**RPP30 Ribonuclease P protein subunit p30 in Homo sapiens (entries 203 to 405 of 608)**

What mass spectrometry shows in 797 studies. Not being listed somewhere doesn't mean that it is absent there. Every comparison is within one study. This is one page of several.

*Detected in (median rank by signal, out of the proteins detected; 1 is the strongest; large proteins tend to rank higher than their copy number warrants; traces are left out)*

* colorectal cancer organoids — #2500 of 6200 (3 studies, 1800 to 2900)
* HEK293 Flp-In cells — #2900 of 8400 (1 study)
* umbilical vein endothelial cells — #2400 of 5900 (2 studies, 1700 to 3200)
* DLD-1 cells — #2400 of 5600 (6 studies, 1500 to 2500)
* AGS cells — #2300 of 5300 (3 studies, 1600 to 2400)
* HepG2 cells — #2500 of 6400 (18 studies, middle half 2300 to 3000)
* AML blasts — #2400 of 5800 (2 studies, 2200 to 2600)
* HEK293T cells (Homo sapiens with Severe acute respiratory syndrome coronavirus 2) — #2300 of 5200 (1 study)
* HMC3 cells — #2900 of 8100 (2 studies, 1900 to 3800)
* MDA-MB-415 cells — #2000 of 4000 (1 study)
* leukemic stem/progenitor cells — #2800 of 7800 (1 study)
* H441 cells — #2800 of 7600 (3 studies, 1500 to 4200)
* H4 cells — #2300 of 5100 (1 study)
* microglia — #2700 of 7200 (1 study)
* colon organoids — #2800 of 7500 (1 study)
* A431/CCKBR cells — #1900 of 3500 (1 study)
* OECM-1 cells — #2600 of 6700 (1 study)
* MO3.13 cells — #1800 of 3100 (1 study)
* MFM223 and MDA-MB-231 cells — #2700 of 6900 (1 study)
* A549 cells (Homo sapiens with Influenza A virus) — #2700 of 7100 (4 studies, 1800 to 3400)
* U-937 cells — #2500 of 5800 (5 studies, 1200 to 4900)
* RD cells (Homo sapiens with Enterovirus A71) — #1600 of 2600 (1 study)
* U-87 MG cells — #2900 of 7900 (2 studies, 2200 to 3500)
* NIH:OVCAR-3 cells — #2300 of 4900 (1 study)
* MM6 cells — #2500 of 5900 (1 study)
* BEAS-2B cells — #2300 of 5100 (2 studies, 1700 to 2900)
* A549-ACE2 cells (Homo sapiens with Severe acute respiratory syndrome coronavirus 2) — #2400 of 5400 (2 studies, 2300 to 2400)
* hTERT RPE-1 cells — #2900 of 7800 (2 studies, 2800 to 3000)
* A549 cells — #2600 of 6400 (23 studies, middle half 1800 to 3200)
* glioblastoma primary cells — #1800 of 3200 (1 study)
* MRC-5 cells (Homo sapiens with Simian adenovirus Y25 with Severe acute respiratory syndrome coronavirus 2) — #2500 of 5900 (1 study)
* CD34+ hematopoietic stem/progenitor cells — #2700 of 7000 (1 study)
* MRC-5 cells — #2500 of 5900 (1 study)
* peripheral blood leukemia cells — #2500 of 5600 (3 studies, 2100 to 2900)
* C-28/I2 cells — #2000 of 3800 (1 study)
* JHOC-5 cells — #2700 of 6900 (2 studies, 2400 to 3000)
* HMEC-1 cells — #1900 of 3300 (1 study)
* OVSAHO cells — #2300 of 5000 (1 study)
* HaCaT cells (Homo sapiens with Human alphaherpesvirus 1) — #2700 of 6600 (1 study)
* OE33 cells — #2200 of 4600 (2 studies, 1000 to 3400)
* SK-N-BE(2) cells — #2700 of 6600 (2 studies, 2500 to 2800)
* blastocyst — #2500 of 5800 (1 study)
* head and neck squamous cell carcinoma tumor — #3200 of 9200 (1 study)
* KM12 cells — #2700 of 6700 (1 study)
* HPAC cells — #2600 of 6100 (1 study)
* EA.hy926 cells — #3000 of 7900 (2 studies, 2800 to 3100)
* choroid plexus organoids — #2700 of 6300 (1 study)
* HCC1937 cells — #2100 of 4100 (1 study)
* OCI cells — #1800 of 2900 (1 study)
* U251 cells — #2700 of 6600 (2 studies, 2500 to 3000)
* PLB-985 cells — #2600 of 5900 (1 study)
* imBMEP-A cells — #2000 of 3500 (1 study)
* iPSC-derived neurons — #2700 of 6600 (5 studies, 2200 to 4700)
* Huh-7 Lunet cells — #1700 of 2700 (1 study)
* urothelial tumor cells — #2100 of 3700 (1 study)
* HSC-6 cells — #1900 of 3200 (1 study)
* SK-HEP-1 cells — #2000 of 3600 (1 study)
* HFF-1 cells — #2500 of 5400 (3 studies, 1800 to 4000)
* articular chondrocytes — #2900 of 7200 (1 study)
* SNU-423 cells — #2800 of 6600 (1 study)
* hepatic stellate cells — #2700 of 6400 (1 study)
* liver sinusoidal endothelial cells — #2800 of 6800 (1 study)
* SW620 cells — #2800 of 6800 (3 studies, 2300 to 3400)
* SW480 and SW620 cells — #2100 of 3700 (1 study)
* DKFZ-BT40 cells — #2600 of 5600 (1 study)
* Mono-Mac-6 cells — #2600 of 6000 (1 study)
* Hep3B2.1-7 cells — #2800 of 6600 (1 study)
* HPAF-II cells — #2400 of 4900 (1 study)
* CD34+ bone marrow cells — #2200 of 4100 (1 study)
* OMM2.3 cells — #2000 of 3300 (1 study)
* NCI-H1568 cells — #2900 of 7200 (1 study)
* 293T cells — #2500 of 5400 (2 studies, 1700 to 3300)
* RCC4 cells — #2700 of 6300 (1 study)
* low-grade serous ovarian cancer cells — #2000 of 3400 (1 study)
* GP2d cells — #2700 of 6200 (1 study)
* H9 embryonic stem cells — #2300 of 4600 (1 study)
* NCI-H838 cells — #1900 of 3100 (1 study)
* N/TERT keratinocytes — #2400 of 4700 (1 study)
* medulloblastoma tumor — #3200 of 8300 (1 study)
* SW1710 cells — #1800 of 2500 (1 study)
* A549 cells (Homo sapiens with Severe acute respiratory syndrome coronavirus 2) — #2200 of 4100 (4 studies, 1600 to 3500)
* medulloblastoma — #3100 of 7700 (2 studies, 3000 to 3100)
* Merkel cell carcinoma xenograft tumor (Homo sapiens with Mus musculus) — #3600 of 11000 (1 study)
* SH-SY5Y cells — #3000 of 7500 (12 studies, middle half 2500 to 3600)
* HAP1 cells — #2900 of 7100 (11 studies, middle half 2200 to 3500)
* HUVEC-CS cells — #2700 of 5900 (1 study)
* SKM-1 cells — #2700 of 6000 (1 study)
* HSMM-C3 cells — #2300 of 4100 (1 study)
* OCI-AML2 cells — #2500 of 5200 (2 studies, 1900 to 3200)
* brain microvascular endothelial cells — #2500 of 4900 (5 studies, 2000 to 4400)
* T cells — #2000 of 3400 (2 studies, 1800 to 2300)
* patient-derived glioblastoma cells — #2300 of 4100 (1 study)
* diffuse intrinsic pontine glioma cells — #1800 of 2600 (1 study)
* WPMY-1 cells — #2000 of 3100 (1 study)
* glioblastoma cells — #2600 of 5400 (4 studies, 1700 to 3200)
* lung adenocarcinoma cells — #3000 of 7100 (2 studies, 1900 to 4100)
* fibroblasts — #2900 of 6800 (5 studies, 1900 to 4500)
* differentiated neural progenitor cells — #2800 of 5900 (1 study)
* JJN-3 cells — #3300 of 8400 (1 study)
* H1299 cells — #3100 of 7300 (3 studies, 2700 to 4800)
* SeAx cells — #2100 of 3500 (1 study)
* Ewing sarcoma xenograft tumors (Homo sapiens with Mus musculus) — #2700 of 5600 (1 study)
* prostate cancer organoids — #3000 of 7100 (1 study)
* stem cell-derived cerebral organoids — #2700 of 5600 (1 study)
* chronic lymphocytic leukemia cells — #2200 of 3600 (2 studies, 1900 to 2500)
* PC-3 cells — #2900 of 6400 (9 studies, middle half 2500 to 3100)
* MOLT-4 cells — #2700 of 5600 (2 studies, 2300 to 3100)
* HCCLM3 cells — #2800 of 5800 (1 study)
* PL-21 cells — #2800 of 5700 (1 study)
* keratinocytes — #2400 of 4200 (3 studies, 2000 to 3100)
* A549-hACE2 cells (Homo sapiens with Severe acute respiratory syndrome coronavirus 2) — #3000 of 6700 (1 study)
* 22Rv1 cells — #2800 of 6000 (5 studies, 2400 to 3500)
* OCI-AML3 cells — #2400 of 4300 (3 studies, 1800 to 3100)
* UT-7 cells — #2800 of 5900 (1 study)
* NCI-H660 cells — #3600 of 9500 (1 study)
* KG-1a cells — #2900 of 6000 (1 study)
* OCI-AML5 cells — #2800 of 5900 (1 study)
* DAOY cells — #2800 of 5900 (2 studies, 1500 to 4200)
* THP-1 macrophages — #2800 of 5600 (4 studies, 1900 to 4100)
* skin tumor — #3000 of 6500 (1 study)
* embryoid bodies — #3200 of 7200 (1 study)
* memory T cells — #2800 of 5500 (1 study)
* KMS-34 cells — #2500 of 4700 (1 study)
* A549-hACE2 cells — #3000 of 6700 (1 study)
* pancreas — #3000 of 6300 (2 studies, 2900 to 3000)
* peripheral blood leukocytes — #2400 of 4100 (1 study)
* coronary artery endothelial cells — #2400 of 3900 (2 studies, 1900 to 2800)
* HEL92.1.7 cells — #2900 of 5800 (1 study)
* NALM-6 cells — #3400 of 8100 (1 study)
* Huh7 xenograft tumor (Homo sapiens with Mus musculus) — #2500 of 4400 (1 study)
* lung — #3500 of 8800 (3 studies, 3200 to 3900)
* SK-N-BE(2) cells (Homo sapiens with Human alphaherpesvirus 3) — #2800 of 5600 (1 study)
* CaOV3 cells — #2700 of 5000 (1 study)
* stratum corneum — #2200 of 3500 (1 study)
* iPSC-derived cardiomyocytes — #3000 of 6400 (4 studies, 2900 to 3300)
* SK-N-SH cells — #2200 of 3300 (1 study)
* MelJuSo cells — #2700 of 5000 (2 studies, 2000 to 3400)
* SK-N-SH cells (Homo sapiens with West Nile virus) — #2200 of 3200 (1 study)
* neural progenitor cells — #3300 of 7300 (3 studies, 2300 to 3600)
* HFFF-TERT fibroblasts — #3200 of 6900 (2 studies, 3100 to 3200)
* Purkinje cells — #2200 of 3400 (1 study)
* IGROV1 cells — #2800 of 5200 (1 study)
* SKOV3-IP1 cells — #3000 of 6300 (1 study)
* ME-1 cells — #2900 of 5800 (1 study)
* 293T cells (Homo sapiens with Severe acute respiratory syndrome coronavirus 2) — #3400 of 7600 (1 study)
* AC16 cells (Homo sapiens with Severe acute respiratory syndrome coronavirus 2) — #2500 of 4400 (1 study)
* SD-1 cells — #2900 of 5700 (1 study)
* KURAMOCHI cells — #2800 of 5100 (1 study)
* Calu-3 cells — #3300 of 7400 (2 studies, 3200 to 3500)
* DKFZ-BT66 cells — #2900 of 5700 (1 study)
* pancreatic duct-like organoids — #2800 of 5200 (2 studies, 2700 to 2900)
* MUTZ-3 cells — #2500 of 4200 (1 study)
* HPNE cells — #2700 of 4900 (1 study)
* SK-OV-3 cells — #2700 of 4900 (2 studies, 2400 to 3000)
* LS1034 cells — #3500 of 7900 (1 study)
* Calu-3 cells (Homo sapiens with Severe acute respiratory syndrome coronavirus 2) — #3400 of 7400 (4 studies, 2100 to 3600)
* foreskin fibroblasts — #3400 of 7200 (1 study)
* dermal fibroblasts — #3200 of 6400 (3 studies, 2900 to 3800)
* ERα-CALUX cells — #2700 of 4700 (1 study)
* peripheral blood mononuclear cells — #3000 of 5700 (2 studies, 2300 to 3700)
* midbrain organoids — #3100 of 6300 (1 study)
* pluripotent stem cells — #3000 of 5600 (1 study)
* iPSC-derived microglia — #3300 of 6700 (2 studies, 3000 to 3500)
* kidney — #2900 of 5200 (2 studies, 2600 to 3100)
* dentate gyrus — #2800 of 4900 (1 study)
* BJ-5ta cells — #3200 of 6400 (1 study)
* SNU-C5 cells (Homo sapiens with Escherichia coli) — #3800 of 9100 (1 study)
* CHME3 cells — #2500 of 3800 (1 study)
* peripheral blood AML blasts — #3000 of 5500 (1 study)
* GSC456 glioblastoma stem cells — #3400 of 7000 (1 study)
* LX-2 cells — #3400 of 7300 (2 studies, 3200 to 3600)
* Huh7 cells — #3400 of 7400 (9 studies, middle half 2700 to 3800)
* ARPE-19 cells — #3300 of 6600 (2 studies, 2600 to 4000)
* iPSC-derived myoblasts — #3100 of 5700 (1 study)
* SK-N-BE(2)-C cells — #2800 of 4700 (1 study)
* telencephalic organoids — #3100 of 5900 (1 study)
* HFFF-TERT fibroblasts (Homo sapiens with Vaccinia virus) — #3400 of 6900 (2 studies)
* SET-2 cells — #3100 of 5900 (1 study)
* CD4+ T cells — #3600 of 7700 (2 studies, 3400 to 3800)
* ovarian tumor — #3500 of 7300 (3 studies, 2700 to 3700)
* coronary artery smooth muscle cells — #2600 of 4000 (1 study)
* intestinal epithelial cell monolayers — #3000 of 5500 (1 study)
* liver — #3200 of 6000 (5 studies, 2600 to 5200)
* LPS141 cells — #3400 of 6600 (1 study)
* Ishikawa cells — #3400 of 6800 (1 study)
* GAMG cells — #3500 of 7000 (2 studies, 3400 to 3500)
* HFFF2 cells — #3400 of 6700 (1 study)
* HFFF-TERT fibroblasts (Homo sapiens with human cytomegalovirus) — #3200 of 5800 (1 study)
* adrenal gland — #3300 of 6300 (1 study)
* Ewing sarcoma cells — #3600 of 7300 (1 study)
* SNU-C5 cells — #3700 of 8000 (1 study)
* Caco-2 cells (Homo sapiens with Severe acute respiratory syndrome coronavirus 2) — #3000 of 5100 (4 studies, 1700 to 3300)
* CCRF-CEM cells — #2500 of 3600 (1 study)
* pelvis bone marrow — #3100 of 5500 (1 study)
* fibroblasts (Homo sapiens with Human betaherpesvirus 5) — #3500 of 6900 (1 study)
* Huh7 cells (Homo sapiens with Severe acute respiratory syndrome coronavirus 2) — #3200 of 5900 (2 studies, 2600 to 3900)
* mesenchymal stem cells — #3600 of 7200 (2 studies, 3200 to 3900)
* hepatocytes — #3100 of 5200 (1 study)
* breast tumor — #2900 of 4600 (3 studies, 2400 to 3600)
* MD55A3 cells — #3700 of 7700 (1 study)
* iPSC-derived astrocytes — #3500 of 6800 (3 studies, 2700 to 3900)
* induced neurons — #3700 of 7600 (3 studies, 2400 to 3900)
* cardiac fibroblasts — #2700 of 3900 (1 study)